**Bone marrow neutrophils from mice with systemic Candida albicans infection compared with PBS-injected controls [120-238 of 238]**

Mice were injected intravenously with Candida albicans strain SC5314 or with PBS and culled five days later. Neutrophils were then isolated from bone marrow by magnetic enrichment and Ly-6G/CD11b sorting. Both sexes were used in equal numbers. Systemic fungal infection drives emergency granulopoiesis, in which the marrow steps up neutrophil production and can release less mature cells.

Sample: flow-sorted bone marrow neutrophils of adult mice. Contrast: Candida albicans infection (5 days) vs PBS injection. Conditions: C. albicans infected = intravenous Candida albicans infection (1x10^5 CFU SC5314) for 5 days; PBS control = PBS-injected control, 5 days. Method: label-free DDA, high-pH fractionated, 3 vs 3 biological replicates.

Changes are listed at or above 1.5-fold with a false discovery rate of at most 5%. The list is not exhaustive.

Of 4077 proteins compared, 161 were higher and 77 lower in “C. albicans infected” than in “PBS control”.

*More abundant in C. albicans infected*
Nucleophosmin (Npm1): 2.2-fold, 3/3 agree; E3 ubiquitin-protein ligase UBR5 (Ubr5): 2.2-fold, 3/3 agree; [Pyruvate dehydrogenase (acetyl-transferring)] kinase isozyme 3, mitochondrial (Pdk3): 2.2-fold, 3/3 agree; Chromodomain-helicase-DNA-binding protein 1 (Chd1): 2.2-fold, 3/3 agree; Inosine-5'-monophosphate dehydrogenase 2 (Impdh2): 2.2-fold, 3/3 agree; Dyslexia-associated protein KIAA0319-like protein (Kiaa0319l): 2.2-fold, 3/3 agree; GTP-binding protein 4 (Gtpbp4): 2.2-fold, 3/3 agree; Calreticulin (Calr): 2.1-fold, 3/3 agree; Serine hydroxymethyltransferase, mitochondrial (Shmt2): 2.1-fold, 3/3 agree; Uridine phosphorylase 1 (Upp1): 2.1-fold, 3/3 agree; Protein scribble homolog (Scrib): 2.1-fold, 3/3 agree; Isocitrate dehydrogenase [NAD] subunit gamma 1, mitochondrial (Idh3g): 2.1-fold, 3/3 agree; Myb-binding protein 1A (Mybbp1a): 2.1-fold, 3/3 agree; Large ribosomal subunit protein uL16 (Rpl10/Rpl10l): 2.1-fold, 3/3 agree; Large ribosomal subunit protein eL27 (Rpl27): 2.1-fold, 3/3 agree; Lymphokine-activated killer T-cell-originated protein kinase (Pbk): 2-fold, 3/3 agree; Histone-binding protein RBBP7 (Rbbp7): 2-fold, 3/3 agree; Heat shock protein HSP 90-alpha (Hsp90aa1): 2-fold, 3/3 agree; Insulin-like growth factor 1 receptor (Igf1r): 2-fold, 3/3 agree.
Phosphoserine aminotransferase (Psat1): 2-fold, 3/3 agree; Phosphoinositide 3-kinase adapter protein 1 (Pik3ap1): 2-fold, 3/3 agree; WD repeat-containing protein 7 (Wdr7): 2-fold, 3/3 agree; Isocitrate dehydrogenase (Idh3b): 2-fold, 3/3 agree; Protein O-glucosyltransferase 1 (Poglut1): 1.9-fold, 3/3 agree; Large ribosomal subunit protein uL11 (Rpl12): 1.9-fold, 3/3 agree; Polyadenylate-binding protein (Pabpc4): 1.9-fold, 3/3 agree; Large ribosomal subunit protein eL24 (Rpl24): 1.9-fold, 3/3 agree; Kelch domain-containing protein 4 (Klhdc4): 1.9-fold, 3/3 agree; Large ribosomal subunit protein uL23 (Rpl23a): 1.9-fold, 3/3 agree; Protein disulfide-isomerase A6 (Pdia6): 1.9-fold, 3/3 agree; Protein DDI1 homolog 2 (Ddi2): 1.9-fold, 3/3 agree; Heat shock protein 75 kDa, mitochondrial (Trap1): 1.9-fold, 3/3 agree; S-adenosylmethionine synthase isoform type-2 (Mat2a): 1.9-fold, 3/3 agree; Large ribosomal subunit protein uL22 (Rpl17): 1.9-fold, 3/3 agree; Adenosine deaminase (Ada): 1.8-fold, 3/3 agree; DnaJ homolog subfamily C member 3 (Dnajc3): 1.8-fold, 3/3 agree; Long-chain specific acyl-CoA dehydrogenase, mitochondrial (Acadl): 1.8-fold, 3/3 agree; Lymphocyte antigen 75 (Ly75): 1.8-fold, 3/3 agree.
Proliferation marker protein Ki-67 (Mki67): 1.8-fold, 3/3 agree; Prostaglandin E synthase 2 (Ptges2): 1.8-fold, 3/3 agree; Endoplasmin (Hsp90b1): 1.8-fold, 3/3 agree; Transmembrane protein 214 (Tmem214): 1.8-fold, 3/3 agree; Ribosomal L1 domain-containing protein 1 (Rsl1d1): 1.8-fold, 3/3 agree; DENN domain containing 4A (Dennd4a): 1.8-fold, 3/3 agree; Nucleolar RNA helicase 2 (Ddx21): 1.8-fold, 3/3 agree; Peptidyl-prolyl cis-trans isomerase FKBP4 (Fkbp4): 1.8-fold, 3/3 agree; Proliferating cell nuclear antigen (Pcna): 1.8-fold, 3/3 agree; Small ribosomal subunit protein eS1 (Rps3a): 1.8-fold, 3/3 agree; Short/branched chain specific acyl-CoA dehydrogenase, mitochondrial (Acadsb): 1.8-fold, 3/3 agree; Small ribosomal subunit protein eS26 (Rps26): 1.7-fold, 3/3 agree; Pregnancy zone protein (Pzp): 1.7-fold, 3/3 agree; Small ribosomal subunit protein uS8 (Rps15a): 1.7-fold, 3/3 agree; Endoplasmic reticulum chaperone BiP (Hspa5): 1.7-fold, 3/3 agree; Small ribosomal subunit protein uS19 (Rps15): 1.7-fold, 3/3 agree; Proteasome assembly chaperone 1 (Psmg1): 1.7-fold, 3/3 agree; DnaJ homolog subfamily A member 1 (Dnaja1): 1.7-fold, 3/3 agree; Small ribosomal subunit protein eS7 (Rps7): 1.7-fold, 3/3 agree.
DNA (cytosine-5)-methyltransferase 1 (Dnmt1): 1.7-fold, 3/3 agree; Large ribosomal subunit protein uL15 (Rpl27a): 1.7-fold, 3/3 agree; ATP synthase F(1) complex catalytic subunit beta, mitochondrial (Atp5f1b): 1.7-fold, 3/3 agree; Vigilin (Hdlbp): 1.7-fold, 3/3 agree; DNA ligase 1 (Lig1): 1.7-fold, 3/3 agree; Large ribosomal subunit protein eL8 (Rpl7a): 1.7-fold, 3/3 agree; Bromodomain-containing protein 2 (Brd2): 1.7-fold, 3/3 agree; Large ribosomal subunit protein uL1 (Rpl10a): 1.7-fold, 3/3 agree; Elongation factor 1-gamma (Eef1g): 1.7-fold, 3/3 agree; Histone acetyltransferase type B catalytic subunit (Hat1): 1.7-fold, 3/3 agree; Small ribosomal subunit protein eS4 (Rps4x): 1.7-fold, 3/3 agree; DNA polymerase alpha catalytic subunit (Pola1): 1.7-fold, 3/3 agree; DnaJ homolog subfamily C member 2 (Dnajc2): 1.6-fold, 3/3 agree; Stress-70 protein, mitochondrial (Hspa9): 1.6-fold, 3/3 agree; La-related protein 1 (Larp1): 1.6-fold, 3/3 agree; Small ribosomal subunit protein uS7 (Rps5): 1.6-fold, 3/3 agree; Chloride channel CLIC-like protein 1 (Clcc1): 1.6-fold, 3/3 agree; Iron-sulfur clusters transporter ABCB7, mitochondrial (Abcb7): 1.6-fold, 3/3 agree; Catalase (Cat): 1.6-fold, 3/3 agree.
Microtubule-actin cross-linking factor 1, isoforms 1/2/3/4 (Macf1): 1.6-fold, 3/3 agree; General transcription factor IIF subunit 2 (Gtf2f2): 1.6-fold, 3/3 agree; Calnexin (Canx): 1.6-fold, 3/3 agree; Translocation protein SEC63 homolog (Sec63): 1.6-fold, 3/3 agree; Acyl-CoA dehydrogenase family member 11 (Acad11): 1.6-fold, 3/3 agree; Spermidine synthase (Srm): 1.6-fold, 3/3 agree; Glutamate--cysteine ligase regulatory subunit (Gclm): 1.6-fold, 3/3 agree; Protein disulfide-isomerase A3 (Pdia3): 1.6-fold, 3/3 agree; Eukaryotic translation initiation factor 3 subunit A (Eif3a): 1.6-fold, 3/3 agree; Cytochrome b-c1 complex subunit 1, mitochondrial (Uqcrc1): 1.6-fold, 3/3 agree; Pyruvate dehydrogenase E1 component subunit alpha, somatic form, mitochondrial (Pdha1): 1.6-fold, 3/3 agree; Coiled-coil domain-containing protein 124 (Ccdc124): 1.6-fold, 3/3 agree; Sarcoplasmic/endoplasmic reticulum calcium ATPase 2 (Atp2a2): 1.6-fold, 3/3 agree; Hydroxysteroid dehydrogenase-like protein 2 (Hsdl2): 1.6-fold, 3/3 agree; Hsc70-interacting protein (St13): 1.6-fold, 3/3 agree; Protein disulfide-isomerase (P4hb): 1.6-fold, 3/3 agree; Small ribosomal subunit protein uS17 (Rps11): 1.5-fold, 3/3 agree.

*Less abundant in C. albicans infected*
Ras-related protein Rab-32 (Rab32): 1.7-fold, 3/3 agree; Ectonucleoside triphosphate diphosphohydrolase 1 (Entpd1): 1.7-fold, 3/3 agree; Protein phosphatase 3 catalytic subunit alpha (Ppp3ca): 1.7-fold, 3/3 agree; Rho GTPase activating protein 9 (Arhgap9): 1.7-fold, 3/3 agree; 1,4-alpha-glucan-branching enzyme (Gbe1): 1.7-fold, 3/3 agree; Hippocalcin-like protein 1 (Hpcal1/Hpca): 1.7-fold, 3/3 agree; Protein phosphatase 1H (Ppm1h): 1.7-fold, 3/3 agree; Aldo-keto reductase family 1 member A1 (Akr1a1): 1.7-fold, 3/3 agree; NADPH--cytochrome P450 reductase (Por): 1.6-fold, 3/3 agree; Zinc finger protein 652 (Znf652): 1.6-fold, 3/3 agree; Ras-related protein Rab-3D (Rab3d): 1.6-fold, 3/3 agree; Mitogen-activated protein kinase kinase kinase kinase 4 (Map4k4): 1.6-fold, 3/3 agree; Annexin A6 (Anxa6): 1.6-fold, 3/3 agree; Galactose mutarotase (Galm): 1.6-fold, 3/3 agree; Gelsolin (Gsn): 1.6-fold, 3/3 agree; BTB/POZ domain-containing protein KCTD12 (Kctd12): 1.6-fold, 3/3 agree; Leukotriene B4 receptor 1 (Ltb4r): 1.6-fold, 3/3 agree; Echinoderm microtubule-associated protein-like 2 (Eml2): 1.6-fold, 3/3 agree; Unconventional myosin-If (Myo1f): 1.6-fold, 3/3 agree.
Phosphatidylinositol 5-phosphate 4-kinase type-2 beta (Pip4k2b): 1.6-fold, 3/3 agree; Aldehyde dehydrogenase family 3 member B1 (Aldh3b1): 1.6-fold, 3/3 agree; Septin-9 (Septin9): 1.6-fold, 3/3 agree; Adenylosuccinate synthetase isozyme 1 (Adss1): 1.6-fold, 3/3 agree; Dedicator of cytokinesis protein 5 (Dock5): 1.6-fold, 3/3 agree; Cofilin-1 (Cfl1): 1.5-fold, 3/3 agree; SH3 domain-containing kinase-binding protein 1 (Sh3kbp1): 1.5-fold, 3/3 agree.